Gm12185 – Predicted gene 12185, Mus musculus

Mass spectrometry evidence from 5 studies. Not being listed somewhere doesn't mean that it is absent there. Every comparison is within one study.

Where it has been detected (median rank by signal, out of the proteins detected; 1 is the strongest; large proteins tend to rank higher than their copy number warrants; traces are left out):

thymus: no. 1700 of 8000 (1 study)
CD4+ T cells: no. 4000 of 7400 (2 studies, 2800 to 5200)
colon: no. 4700 of 7500 (1 study)
lymph node T cells: no. 4700 of 7000 (1 study)

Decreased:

primary CD4+ T cells from mice transduced with an empty vector; CD3/CD28 activation for 24 h vs non-stimulated, empty vector: 1.7x (n=4)
primary CD4+ T cells from mice transduced with an empty vector; CD3/CD28 activation for 48 h vs non-stimulated, empty vector: 1.7x (n=4)